## Proteome of human spermatozoa from normozoospermic men [1-449 of 8549]

Spermatozoa were isolated from the semen of men with normal semen parameters (normozoospermia). Proteins were extracted with a urea buffer and sonication, and then measured by label-free data-independent acquisition on an Orbitrap Astral mass spectrometer. Mature sperm are transcriptionally silent cells built around a flagellum, a mitochondrial midpiece and an acrosome-capped, histone- and protamine-packed nucleus.

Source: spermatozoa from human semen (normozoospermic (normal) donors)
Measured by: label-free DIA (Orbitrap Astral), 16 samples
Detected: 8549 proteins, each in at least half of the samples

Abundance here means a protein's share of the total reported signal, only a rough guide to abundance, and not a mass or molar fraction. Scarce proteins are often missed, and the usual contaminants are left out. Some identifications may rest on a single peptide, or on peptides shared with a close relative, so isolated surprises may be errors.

AKAP4, A-kinase anchor protein 4 — 3.4%
TUBA3C/TUBA3D, Tubulin alpha-3C chain — 1.4%
H2AC11/H2AC20/H2AC18/…, Histone H2A type 1 — 1.4%
AKAP3, A-kinase anchor protein 3 — 1.3%
TUBB4B, Tubulin beta-4B chain — 1%
CLU, Clusterin — 0.8%
H2BC12/H2BC12L/H2BC5/…, Histone H2B type 1-K — 0.79%
POTEE, POTE ankyrin domain family member E — 0.69%
GAPDHS, Glyceraldehyde-3-phosphate dehydrogenase, testis-specific — 0.67%
ODF2, Outer dense fiber protein 2 — 0.66%
ODF1, Outer dense fiber protein 1 — 0.58%
GSTM2, Glutathione S-transferase Mu 2 — 0.57%
EEF1A1, Elongation factor 1-alpha 1 — 0.57%
GSTM3, Glutathione S-transferase Mu 3 — 0.57%
ROPN1B, Ropporin-1B — 0.53%
ALDOA, Fructose-bisphosphate aldolase A — 0.48%
ACTB, Actin, cytoplasmic 1 — 0.44%
H4C1, Histone H4 — 0.43%
PKM, Pyruvate kinase PKM — 0.42%
ACR, Acrosin — 0.41%
TPI1, Triosephosphate isomerase — 0.41%
GPX4, Phospholipid hydroperoxide glutathione peroxidase GPX4 — 0.4%
ZPBP, Zona pellucida-binding protein 1 — 0.4%
HSP90AB1, Heat shock protein HSP 90-beta — 0.37%
VDAC2, Non-selective voltage-gated ion channel VDAC2 — 0.37%
HSPA1A/HSPA1B, Heat shock 70 kDa protein 1A — 0.37%
SLC2A3, Solute carrier family 2, facilitated glucose transporter member 3 — 0.34%
LDHC, L-lactate dehydrogenase C chain — 0.33%
ATP5F1B, ATP synthase F(1) complex subunit beta, mitochondrial — 0.32%
VDAC3, Non-selective voltage-gated ion channel VDAC3 — 0.32%
ROPN1, Ropporin-1A — 0.31%
HSPA2, Heat shock-related 70 kDa protein 2 — 0.3%
MT-CO2, Cytochrome c oxidase subunit 2 — 0.3%
SPANXA1, Sperm protein associated with the nucleus on the X chromosome A — 0.3%
COX4I1, Cytochrome c oxidase subunit 4 isoform 1, mitochondrial — 0.3%
DECR1, 2,4-dienoyl-CoA reductase [(3E)-enoyl-CoA-producing], mitochondrial — 0.29%
ATP5F1A, ATP synthase F(1) complex subunit alpha, mitochondrial — 0.29%
MTCH2, Mitochondrial carrier homolog 2 — 0.29%
CS, Citrate synthase, mitochondrial — 0.28%
LRRC37B, Leucine-rich repeat-containing protein 37B — 0.27%
HSP90AA1, Heat shock protein HSP 90-alpha — 0.27%
MDH2, Malate dehydrogenase, mitochondrial — 0.26%
SLC25A5, ADP/ATP translocase 2 — 0.25%
SPACA1, Sperm acrosome membrane-associated protein 1 — 0.25%
PDIA3, Protein disulfide-isomerase A3 — 0.25%
RAB2A, Ras-related protein Rab-2A — 0.25%
LRRC37A2, Leucine-rich repeat-containing protein 37A2 — 0.23%
PGK2, Phosphoglycerate kinase 2 — 0.22%
TUBA1B, Tubulin alpha-1B chain — 0.22%
HSP90B1, Endoplasmin — 0.22%
GLUL, Glutamine synthetase — 0.22%
CABYR, Calcium-binding tyrosine phosphorylation-regulated protein — 0.22%
DYNLL1, Dynein light chain 1, cytoplasmic — 0.21%
SPESP1, Sperm equatorial segment protein 1 — 0.21%
H2BC1, Histone H2B type 1-A — 0.21%
SCCPDH, Saccharopine dehydrogenase-like oxidoreductase — 0.21%
LDHA, L-lactate dehydrogenase A chain — 0.2%
HSPA5, Endoplasmic reticulum chaperone BiP — 0.2%
SPACA4, Sperm acrosome membrane-associated protein 4 — 0.2%
LMAN2, Vesicular integral-membrane protein VIP36 — 0.2%
SLC25A3, Solute carrier family 25 member 3 — 0.19%
GK2, Glycerol kinase 2 — 0.19%
EEF2, Elongation factor 2 — 0.19%
MENT, Protein MENT — 0.19%
ACSL1, Long-chain-fatty-acid--CoA ligase 1 — 0.18%
MAN2C1, Alpha-mannosidase 2C1 — 0.18%
ACTRT2, Actin-related protein T2 — 0.18%
FN1, Fibronectin — 0.17%
SPACA3, Sperm acrosome membrane-associated protein 3 — 0.17%
ACE, Angiotensin-converting enzyme — 0.17%
HK1, Hexokinase-1 — 0.17%
SLC25A31, ADP/ATP translocase 4 — 0.17%
ACRBP, Acrosin-binding protein — 0.17%
TRAP1, Heat shock protein 75 kDa, mitochondrial — 0.17%
PGC, Gastricsin — 0.17%
CCIN, Calicin — 0.16%
HADHA, Trifunctional enzyme subunit alpha, mitochondrial — 0.16%
APMAP, Adipocyte plasma membrane-associated protein — 0.16%
LDHAL6B, L-lactate dehydrogenase A-like 6B — 0.16%
SPATA18, Mitochondria-eating protein — 0.16%
TEKT2, Tektin-2 — 0.16%
HADHB, Trifunctional enzyme subunit beta, mitochondrial — 0.16%
SORD, Sorbitol dehydrogenase — 0.16%
PRDX5, Peroxiredoxin-5, mitochondrial — 0.15%
SEMG2, Semenogelin-2 — 0.14%
YWHAZ, 14-3-3 protein zeta/delta — 0.14%
RPS27A, Ubiquitin-ribosomal protein eS31 fusion protein — 0.14%
AK1, Adenylate kinase isoenzyme 1 — 0.14%
ENO1, Alpha-enolase — 0.14%
TCP11, T-complex protein 11 homolog — 0.14%
ACO2, Aconitate hydratase, mitochondrial — 0.14%
ARMC12, Armadillo repeat-containing protein 12 — 0.14%
DNAH17, Dynein axonemal heavy chain 17 — 0.14%
CRISP1, Cysteine-rich secretory protein 1 — 0.14%
EEF1G, Elongation factor 1-gamma — 0.13%
ARF1, ADP-ribosylation factor 1 — 0.13%
SDHA, Succinate dehydrogenase [ubiquinone] flavoprotein subunit, mitochondrial — 0.13%
SPANXB1, Sperm protein associated with the nucleus on the X chromosome B1 — 0.13%
DYNLL2, Dynein light chain 2, cytoplasmic — 0.13%
CFAP126, Protein Flattop — 0.13%
APCS, Serum amyloid P-component — 0.13%
YWHAB, 14-3-3 protein beta/alpha — 0.13%
CANX, Calnexin — 0.13%
CALR, Calreticulin — 0.13%
HSPD1, 60 kDa heat shock protein, mitochondrial — 0.13%
ELSPBP1, Epididymal sperm-binding protein 1 — 0.12%
PRDX6, Peroxiredoxin-6 — 0.12%
PRDX1, Peroxiredoxin-1 — 0.12%
LAP3, Cytosol aminopeptidase — 0.12%
CD59, CD59 glycoprotein — 0.12%
TTN, Titin — 0.12%
SPA17, Sperm surface protein Sp17 — 0.12%
SPACA9, Sperm acrosome-associated protein 9 — 0.12%
VCP, Transitional endoplasmic reticulum ATPase — 0.12%
LELP1, Late cornified envelope-like proline-rich protein 1 — 0.11%
PGK1, Phosphoglycerate kinase 1 — 0.11%
FASN, Fatty acid synthase — 0.11%
PDHA2, Pyruvate dehydrogenase E1 component subunit alpha, testis-specific form, mitochondrial — 0.11%
H3C1, Histone H3.1 — 0.11%
RUVBL2, RuvB-like 2 — 0.11%
SPMIP6, Sperm microtubule inner protein 6 — 0.11%
GARIN3, Golgi-associated RAB2 interactor protein 3 — 0.11%
SPANXD/SPANXC, Sperm protein associated with the nucleus on the X chromosome D — 0.11%
GK, Glycerol kinase — 0.11%
KLK3, Prostate-specific antigen — 0.11%
ANXA5, Annexin A5 — 0.11%
UQCRC1, Cytochrome b-c1 complex subunit 1, mitochondrial — 0.11%
PPIA, Peptidyl-prolyl cis-trans isomerase A — 0.11%
ANPEP, Aminopeptidase N — 0.11%
PHGDH, D-3-phosphoglycerate dehydrogenase — 0.11%
CLIC1, Chloride intracellular channel protein 1 — 0.11%
CCT3, T-complex protein 1 subunit gamma — 0.11%
PDHB, Pyruvate dehydrogenase E1 component subunit beta, mitochondrial — 0.11%
SSBP1, Single-stranded DNA-binding protein, mitochondrial — 0.1%
RUVBL1, RuvB-like 1 — 0.1%
TEKT3, Tektin-3 — 0.1%
TMED10, Transmembrane emp24 domain-containing protein 10 — 0.1%
IZUMO4, Izumo sperm-egg fusion protein 4 — 0.1%
SUCLA2, Succinate--CoA ligase [ADP-forming] subunit beta, mitochondrial — 0.1%
CYCS, Cytochrome c — 0.1%
ADH5, Alcohol dehydrogenase class-3 — 0.1%
EFHC2, EF-hand domain-containing family member C2 — 0.1%
NUP210L, Nuclear pore membrane glycoprotein 210-like — 0.1%
HSPB1, Heat shock protein beta-1 — 0.1%
CALM1/CALM2/CALM3, Calmodulin-1 — 0.1%
SYPL1, Synaptophysin-like protein 1 — 0.1%
CCT6A, T-complex protein 1 subunit zeta — 0.1%
ACAT1, Acetyl-CoA acetyltransferase, mitochondrial — 0.1%
IPO4, Importin-4 — 0.098%
ASB6, Ankyrin repeat and SOCS box protein 6 — 0.098%
CCT6B, T-complex protein 1 subunit zeta-2 — 0.097%
SLC2A5, Solute carrier family 2, facilitated glucose transporter member 5 — 0.097%
NFKBIE, NF-kappa-B inhibitor epsilon — 0.097%
CPT1B, Carnitine O-palmitoyltransferase 1, muscle isoform — 0.097%
ARF4, ADP-ribosylation factor 4 — 0.097%
TEKT5, Tektin-5 — 0.097%
AARSD1, Alanyl-tRNA editing protein Aarsd1 — 0.096%
HSPA1L, Heat shock 70 kDa protein 1-like — 0.096%
TUBB6, Tubulin beta-6 chain — 0.096%
PRKAR2A, cAMP-dependent protein kinase type II-alpha regulatory subunit — 0.095%
CCT2, T-complex protein 1 subunit beta — 0.095%
DLAT, Dihydrolipoyllysine-residue acetyltransferase component of pyruvate dehydrogenase complex, mitochondrial — 0.095%
ATP5PD, ATP synthase peripheral stalk subunit d, mitochondrial — 0.094%
FUNDC2, FUN14 domain-containing protein 2 — 0.094%
RHOA, Transforming protein RhoA — 0.094%
IQCN, IQ domain-containing protein N — 0.093%
ACRV1, Acrosomal protein SP-10 — 0.093%
PPEF1, Serine/threonine-protein phosphatase with EF-hands 1 — 0.093%
TCP1, T-complex protein 1 subunit alpha — 0.092%
FSCN3, Fascin-3 — 0.092%
COX6C, Cytochrome c oxidase subunit 6C — 0.092%
RPN1, Dolichyl-diphosphooligosaccharide--protein glycosyltransferase subunit 1 — 0.092%
TEKT4, Tektin-4 — 0.092%
FH, Fumarate hydratase, mitochondrial — 0.091%
GAPDH, Glyceraldehyde-3-phosphate dehydrogenase — 0.091%
DLD, Dihydrolipoyl dehydrogenase, mitochondrial — 0.09%
CCT8, T-complex protein 1 subunit theta — 0.09%
GSTO2, Glutathione S-transferase omega-2 — 0.089%
CAPZA3, F-actin-capping protein subunit alpha-3 — 0.089%
CIMAP1A, Ciliary microtubule associated protein 1A — 0.089%
RNH1, Ribonuclease inhibitor — 0.089%
TMEM205, Transmembrane protein 205 — 0.089%
HSPE1, 10 kDa heat shock protein, mitochondrial — 0.088%
SPACDR, Sperm acrosome developmental regulator — 0.088%
ASRGL1, Isoaspartyl peptidase/L-asparaginase — 0.088%
CD47, Leukocyte surface antigen CD47 — 0.087%
H2AZ1/H2AZ2, Histone H2A.Z — 0.087%
CYC1, Cytochrome c1, heme protein, mitochondrial — 0.087%
ATP5MG, ATP synthase F(0) complex subunit g, mitochondrial — 0.087%
DDOST, Dolichyl-diphosphooligosaccharide--protein glycosyltransferase 48 kDa subunit — 0.086%
PSMA5, Proteasome subunit alpha type-5 — 0.086%
CKB, Creatine kinase B-type — 0.085%
ACADM, Medium-chain specific acyl-CoA dehydrogenase, mitochondrial — 0.085%
HSPA8, Heat shock cognate 71 kDa protein — 0.084%
DPP4, Dipeptidyl peptidase 4 — 0.084%
DPEP3, Dipeptidase 3 — 0.083%
REEP6, Receptor expression-enhancing protein 6 — 0.083%
PFKP, ATP-dependent 6-phosphofructokinase, platelet type — 0.083%
CCT4, T-complex protein 1 subunit delta — 0.082%
YWHAQ, 14-3-3 protein theta — 0.082%
YWHAE, 14-3-3 protein epsilon — 0.082%
RAB1B, Ras-related protein Rab-1B — 0.082%
ATP1A2, Sodium/potassium-transporting ATPase subunit alpha-2 — 0.081%
VARS1, Valine--tRNA ligase — 0.081%
GPI, Glucose-6-phosphate isomerase — 0.081%
ATP5F1C, ATP synthase F(1) complex subunit gamma, mitochondrial — 0.08%
ATP5F1D, ATP synthase F(1) complex subunit delta, mitochondrial — 0.08%
CDH1, Cadherin-1 — 0.08%
RPN2, Dolichyl-diphosphooligosaccharide--protein glycosyltransferase subunit 2 — 0.08%
TEX101, Testis-expressed protein 101 — 0.08%
B2M, Beta-2-microglobulin — 0.08%
PLPP1, Phospholipid phosphatase 1 — 0.079%
EIF4A1, Eukaryotic initiation factor 4A-I — 0.079%
COX5B, Cytochrome c oxidase subunit 5B, mitochondrial — 0.078%
ETFB, Electron transfer flavoprotein subunit beta — 0.078%
EFHC1, EF-hand domain-containing protein 1 — 0.078%
RSPH9, Radial spoke head protein 9 homolog — 0.077%
CD46, Membrane cofactor protein — 0.077%
AQP5, Aquaporin-5 — 0.077%
COX7A2, Cytochrome c oxidase subunit 7A2, mitochondrial — 0.077%
ACSBG2, Long-chain-fatty-acid--CoA ligase ACSBG2 — 0.077%
BCLAF1, Bcl-2-associated transcription factor 1 — 0.077%
PPP1CA, Serine/threonine-protein phosphatase PP1-alpha catalytic subunit — 0.077%
SAR1B, Small COPII coat GTPase SAR1B — 0.076%
PHB1, Prohibitin 1 — 0.076%
DEFB126, Beta-defensin 126 — 0.076%, seen in 15 of 16
PGD, 6-phosphogluconate dehydrogenase, decarboxylating — 0.076%
C1QBP, Complement component 1 Q subcomponent-binding protein, mitochondrial — 0.076%
PSMA7, Proteasome subunit alpha type-7 — 0.076%
ACSL6, Long-chain-fatty-acid--CoA ligase 6 — 0.075%
COX5A, Cytochrome c oxidase subunit 5A, mitochondrial — 0.075%
ALDH9A1, 4-trimethylaminobutyraldehyde dehydrogenase — 0.075%
RAB11A, Ras-related protein Rab-11A — 0.075%
SPCS3, Signal peptidase complex subunit 3 — 0.075%
TMED7, Transmembrane emp24 domain-containing protein 7 — 0.075%
SEC11A, Signal peptidase complex catalytic subunit SEC11A — 0.074%
DLST, Dihydrolipoyllysine-residue succinyltransferase component of 2-oxoglutarate dehydrogenase complex, mitochondrial — 0.074%
CLTC, Clathrin heavy chain 1 — 0.074%
CPT2, Carnitine O-palmitoyltransferase 2, mitochondrial — 0.074%
OXCT1, Succinyl-CoA:3-ketoacid coenzyme A transferase 1, mitochondrial — 0.073%
CFAP52, Cilia- and flagella-associated protein 52 — 0.073%
DCXR, L-xylulose reductase — 0.073%
ANXA3, Annexin A3 — 0.073%
TEKT1, Tektin-1 — 0.073%
LYZL4, Lysozyme-like protein 4 — 0.073%
PRDX4, Peroxiredoxin-4 — 0.073%
CNDP2, Cytosolic non-specific dipeptidase — 0.072%
DNPEP, Aspartyl aminopeptidase — 0.071%
ATP2B4, Plasma membrane calcium-transporting ATPase 4 — 0.071%
TMED9, Transmembrane emp24 domain-containing protein 9 — 0.071%
GARIN4, Golgi-associated RAB2 interactor protein 4 — 0.071%
PGRMC2, Membrane-associated progesterone receptor component 2 — 0.071%
FAAH, Fatty-acid amide hydrolase 1 — 0.07%
ABHD10, Palmitoyl-protein thioesterase ABHD10, mitochondrial — 0.07%
P4HB, Protein disulfide-isomerase — 0.07%
CCT7, T-complex protein 1 subunit eta — 0.07%
SYNJ2BP, Synaptojanin-2-binding protein — 0.07%
PRKCSH, Glucosidase 2 subunit beta — 0.07%
NMES1, Normal mucosa of esophagus-specific gene 1 protein — 0.069%
ERP44, Endoplasmic reticulum resident protein 44 — 0.069%
CAPZB, F-actin-capping protein subunit beta — 0.069%
TUBA8, Tubulin alpha-8 chain — 0.069%
EQTN, Equatorin — 0.068%
CA4, Carbonic anhydrase 4 — 0.066%
MIF, Macrophage migration inhibitory factor — 0.066%
ATP5PB, ATP synthase peripheral stalk subunit b, mitochondrial — 0.066%
ATP1B3, Sodium/potassium-transporting ATPase subunit beta-3 — 0.066%
NUP155, Nuclear pore complex protein Nup155 — 0.066%
PRKAR1A, cAMP-dependent protein kinase type I-alpha regulatory subunit — 0.066%
TSGA10, Testis-specific gene 10 protein — 0.066%
DAD1, Dolichyl-diphosphooligosaccharide--protein glycosyltransferase subunit DAD1 — 0.066%
TSN, Translin — 0.065%
FSIP2, Fibrous sheath-interacting protein 2 — 0.065%
GPD1L, Glycerol-3-phosphate dehydrogenase 1-like protein — 0.065%
RAN, GTP-binding nuclear protein Ran — 0.065%
PSMD2, 26S proteasome non-ATPase regulatory subunit 2 — 0.065%
PYGM, Glycogen phosphorylase, muscle form — 0.064%
CD55, Complement decay-accelerating factor — 0.064%
ECI1, Enoyl-CoA delta isomerase 1, mitochondrial — 0.064%
GANAB, Neutral alpha-glucosidase AB — 0.064%
PACRG, Parkin coregulated gene protein — 0.063%
CISD1, CDGSH iron-sulfur domain-containing protein 1 — 0.063%
HYOU1, Hypoxia up-regulated protein 1 — 0.063%
IDH3A, Isocitrate dehydrogenase [NAD] subunit alpha, mitochondrial — 0.063%
ERLIN2, Erlin-2 — 0.062%
ACADS, Short-chain specific acyl-CoA dehydrogenase, mitochondrial — 0.062%
UQCRQ, Cytochrome b-c1 complex subunit 8 — 0.062%
RSPH1, Radial spoke head 1 homolog — 0.062%
IL4I1, L-amino-acid oxidase — 0.062%
AHCY, Adenosylhomocysteinase — 0.062%
RPS2, Small ribosomal subunit protein uS5 — 0.061%
TMEM190, Transmembrane protein 190 — 0.06%
ANXA6, Annexin A6 — 0.06%
PPP1CC, Serine/threonine-protein phosphatase PP1-gamma catalytic subunit — 0.06%
HADH, Hydroxyacyl-coenzyme A dehydrogenase, mitochondrial — 0.06%
VDAC1, Non-selective voltage-gated ion channel VDAC1 — 0.06%
FMR1NB, FMR1 neighbor protein — 0.06%
DNAJB6, DnaJ homolog subfamily B member 6 — 0.06%
AK7, Adenylate kinase 7 — 0.059%
UQCRC2, Cytochrome b-c1 complex subunit 2, mitochondrial — 0.059%
SLC25A10, Mitochondrial dicarboxylate carrier — 0.059%
POC1B, POC1 centriolar protein homolog B — 0.059%
PDIA6, Protein disulfide-isomerase A6 — 0.059%
SPAM1, Hyaluronidase PH-20 — 0.059%
IMPA1, Inositol monophosphatase 1 — 0.059%
ELOC, Elongin-C — 0.059%
GSTP1, Glutathione S-transferase P — 0.058%
XPO7, Exportin-7 — 0.058%
MYH10, Myosin-10 — 0.058%
PSMD13, 26S proteasome non-ATPase regulatory subunit 13 — 0.058%
SPCS1, Signal peptidase complex subunit 1 — 0.058%
PFN1, Profilin-1 — 0.058%
PHB2, Prohibitin-2 — 0.058%
CAND1, Cullin-associated NEDD8-dissociated protein 1 — 0.058%
NME8, Thioredoxin domain-containing protein 3 — 0.057%
DPY19L2, Probable C-mannosyltransferase DPY19L2 — 0.057%
CRAT, Carnitine O-acetyltransferase — 0.057%
NME7, Nucleoside diphosphate kinase homolog 7 — 0.057%
GARIN5B, Golgi-associated RAB2 interactor protein 5B — 0.057%
PSMA1, Proteasome subunit alpha type-1 — 0.057%
PRDX2, Peroxiredoxin-2 — 0.056%
SPATA31F1, Protein SPATA31F1 — 0.056%
ATP1A4, Sodium/potassium-transporting ATPase subunit alpha-4 — 0.056%
MPDU1, Mannose-P-dolichol utilization defect 1 protein — 0.056%
DGUOK, Deoxyguanosine kinase, mitochondrial — 0.056%
IARS2, Isoleucine--tRNA ligase, mitochondrial — 0.056%
PCBP2, Poly(rC)-binding protein 2 — 0.056%
RBM25, RNA-binding protein 25 — 0.055%
ARL1, ADP-ribosylation factor-like protein 1 — 0.055%
OGDH, 2-oxoglutarate dehydrogenase complex component E1 — 0.055%
PPP1R7, Protein phosphatase 1 regulatory subunit 7 — 0.055%
CKAP4, Cytoskeleton-associated protein 4 — 0.055%
RPS9, Small ribosomal subunit protein uS4 — 0.055%
TSPAN16, Tetraspanin-16 — 0.055%
IMMT, MICOS complex subunit MIC60 — 0.055%
CIMIP2A, Ciliary microtubule inner protein 2A — 0.054%
NUP93, Nuclear pore complex protein Nup93 — 0.054%
LAMA2, Laminin subunit alpha-2 — 0.054%
AKR1B1, Aldo-keto reductase family 1 member B1 — 0.054%
OAZ3, Ornithine decarboxylase antizyme 3 — 0.054%
PDHX, Pyruvate dehydrogenase protein X component, mitochondrial — 0.053%
IRGC, Interferon-inducible GTPase 5 — 0.053%
GOT2, Aspartate aminotransferase, mitochondrial — 0.053%
LAMP1, Lysosome-associated membrane glycoprotein 1 — 0.053%
ALB, Albumin — 0.053%
ST13, Hsc70-interacting protein — 0.053%
HSP90AB3P, Putative heat shock protein HSP 90-beta-3 — 0.053%, seen in 15 of 16
CCT5, T-complex protein 1 subunit epsilon — 0.053%
TKT, Transketolase — 0.053%
APRT, Adenine phosphoribosyltransferase — 0.052%
PRKACA, cAMP-dependent protein kinase catalytic subunit alpha — 0.052%
DNALI1, Axonemal dynein light intermediate polypeptide 1 — 0.052%
H2AB2, Histone H2A-Bbd type 2/3 — 0.052%
UGP2, UTP--glucose-1-phosphate uridylyltransferase — 0.051%
NT5C1B, Cytosolic 5'-nucleotidase 1B — 0.051%
SDHB, Succinate dehydrogenase [ubiquinone] iron-sulfur subunit, mitochondrial — 0.051%
IVD, Isovaleryl-CoA dehydrogenase, mitochondrial — 0.051%
ERGIC3, Endoplasmic reticulum-Golgi intermediate compartment protein 3 — 0.051%
PSMA4, Proteasome subunit alpha type-4 — 0.051%
TMEM126A, Transmembrane protein 126A — 0.051%
SLC25A4, ADP/ATP translocase 1 — 0.051%
CFAP20, Cilia- and flagella-associated protein 20 — 0.05%
PSMB3, Proteasome subunit beta type-3 — 0.05%
LYZL6, Lysozyme-like protein 6 — 0.05%
SERPINB6, Serpin B6 — 0.05%
PSMB1, Proteasome subunit beta type-1 — 0.05%
PAFAH1B2, Platelet-activating factor acetylhydrolase IB subunit alpha2 — 0.049%
PSMD3, 26S proteasome non-ATPase regulatory subunit 3 — 0.049%
GFPT1, Glutamine--fructose-6-phosphate aminotransferase [isomerizing] 1 — 0.049%
S100A8, Protein S100-A8 — 0.049%
TMEM89, Transmembrane protein 89 — 0.049%
TEKTL1, Tektin-like protein 1 — 0.049%
CPZ, Carboxypeptidase Z — 0.049%
RPS16, Small ribosomal subunit protein uS9 — 0.048%
TPP2, Tripeptidyl-peptidase 2 — 0.048%
CYB5R2, NADH-cytochrome b5 reductase 2 — 0.048%
CFL1, Cofilin-1 — 0.048%
SLC25A19, Mitochondrial thiamine pyrophosphate carrier — 0.048%
ACLY, ATP-citrate synthase — 0.048%
HSD17B10, 3-hydroxyacyl-CoA dehydrogenase type-2 — 0.047%
ATP5PO, ATP synthase peripheral stalk subunit OSCP, mitochondrial — 0.047%
VAMP2, Vesicle-associated membrane protein 2 — 0.047%
HS3ST5, Heparan sulfate glucosamine 3-O-sulfotransferase 5 — 0.047%
NPEPPS, Puromycin-sensitive aminopeptidase — 0.047%
WFDC9, Protein WFDC9 — 0.047%
PFKM, ATP-dependent 6-phosphofructokinase, muscle type — 0.047%
IPO5, Importin-5 — 0.047%
PDHA1, Pyruvate dehydrogenase E1 component subunit alpha, somatic form, mitochondrial — 0.047%
TIMP3, Metalloproteinase inhibitor 3 — 0.046%
ACTR1B, Beta-centractin — 0.046%
PRPS1L1, Ribose-phosphate pyrophosphokinase 3 — 0.046%
PSAP, Prosaposin — 0.046%
CPD, Carboxypeptidase D — 0.046%
SPMIP8, Sperm microtubule inner protein 8 — 0.046%
RPLP0, Large ribosomal subunit protein uL10 — 0.046%
SAXO1, Stabilizer of axonemal microtubules 1 — 0.046%
TSSK2, Testis-specific serine/threonine-protein kinase 2 — 0.046%
NDRG3, Protein NDRG3 — 0.046%
CCDC136, Coiled-coil domain-containing protein 136 — 0.045%
HM13, Signal peptide peptidase — 0.045%
PARK7, Parkinson disease protein 7 — 0.045%
DNAH7, Dynein axonemal heavy chain 7 — 0.045%
DYNC1H1, Cytoplasmic dynein 1 heavy chain 1 — 0.045%
HIBADH, 3-hydroxyisobutyrate dehydrogenase, mitochondrial — 0.045%
NSF, Vesicle-fusing ATPase — 0.045%
GGH, Gamma-glutamyl hydrolase — 0.045%
STT3A, Dolichyl-diphosphooligosaccharide--protein glycosyltransferase subunit STT3A — 0.045%
RHOC, Rho-related GTP-binding protein RhoC — 0.045%
SDHC, Succinate dehydrogenase cytochrome b560 subunit, mitochondrial — 0.045%
TUFM, Elongation factor Tu, mitochondrial — 0.045%
NAMPT, Nicotinamide phosphoribosyltransferase — 0.045%
LMBR1, Limb region 1 protein homolog — 0.044%, seen in 11 of 16
CSNK2A1, Casein kinase II subunit alpha — 0.044%
EEF1D, Elongation factor 1-delta — 0.044%
OTUB2, Ubiquitin thioesterase OTUB2 — 0.044%
ENO2, Gamma-enolase — 0.044%
RSPH6A, Radial spoke head protein 6 homolog A — 0.044%
LCP1, Plastin-2 — 0.044%
MYH9, Myosin-9 — 0.044%
ARPC4, Actin-related protein 2/3 complex subunit 4 — 0.043%
NME5, Nucleoside diphosphate kinase homolog 5 — 0.043%
LANCL1, Glutathione S-transferase LANCL1 — 0.043%
DNAJB8, DnaJ homolog subfamily B member 8 — 0.043%
TUBB8, Tubulin beta-8 chain — 0.043%
ACTL7A, Actin-like protein 7A — 0.043%
SPACA5, Sperm acrosome-associated protein 5 — 0.043%
LMAN1, Protein ERGIC-53 — 0.043%
GK3, Glycerol kinase 3 — 0.043%
COG8, Conserved oligomeric Golgi complex subunit 8 — 0.043%
NPC2, NPC intracellular cholesterol transporter 2 — 0.043%
MYL6B, Myosin light chain 6B — 0.043%
DNAH8, Dynein axonemal heavy chain 8 — 0.042%
PSMA3, Proteasome subunit alpha type-3 — 0.042%
AKR1A1, Aldo-keto reductase family 1 member A1 — 0.042%
FNDC8, Fibronectin type III domain-containing protein 8 — 0.042%
LRRC37A, Leucine-rich repeat-containing protein 37A — 0.042%, seen in 13 of 16
SPCS2, Signal peptidase complex subunit 2 — 0.042%
ECHS1, Enoyl-CoA hydratase, mitochondrial — 0.042%
LACTB2, Endoribonuclease LACTB2 — 0.042%
EEF1E1, Eukaryotic translation elongation factor 1 epsilon-1 — 0.042%
MME, Neprilysin — 0.042%
PAICS, Bifunctional phosphoribosylaminoimidazole carboxylase/phosphoribosylaminoimidazole succinocarboxamide synthetase — 0.042%
SYNGR1, Synaptogyrin-1 — 0.042%
NDUFA4, Cytochrome c oxidase subunit NDUFA4 — 0.041%
ROPN1L, Ropporin-1-like protein — 0.041%
PSMD11, 26S proteasome non-ATPase regulatory subunit 11 — 0.041%
ARHGDIA, Rho GDP-dissociation inhibitor 1 — 0.041%
SMS, Spermine synthase — 0.041%
TGM2, Protein-glutamine gamma-glutamyltransferase 2 — 0.041%

Flagellar structural proteins lead the list: the fibrous-sheath scaffolds AKAP4 and AKAP3, the outer dense fibre proteins ODF1 and ODF2, and ropporins. Sperm-specific glycolytic enzymes such as GAPDHS and LDHC sit alongside acrosomal proteins like acrosin and ZPBP. Values are each protein's share of the total measured intensity, not absolute amounts.